== C-type lectin domain-containing protein (LOC110259263) in Sus scrofa ==

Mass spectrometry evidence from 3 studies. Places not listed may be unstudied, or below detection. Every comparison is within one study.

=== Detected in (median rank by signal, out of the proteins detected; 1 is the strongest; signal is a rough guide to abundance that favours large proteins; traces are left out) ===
proximal colon  no. 210 of 3500 (1 study)
cecum  no. 270 of 3500 (1 study)
jejunum  no. 1100 of 3500 (1 study)
ileum  no. 2100 of 3300 (1 study)
endometrium  no. 3200 of 5100 (1 study)

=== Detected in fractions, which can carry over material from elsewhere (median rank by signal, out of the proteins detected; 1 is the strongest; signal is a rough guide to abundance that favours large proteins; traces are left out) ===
small intestine, extracellular matrix  no. 1 of 700 (1 study)
small intestine, decellularized extracellular matrix  no. 27 of 320 (1 study)
stomach, extracellular matrix  no. 120 of 560 (1 study)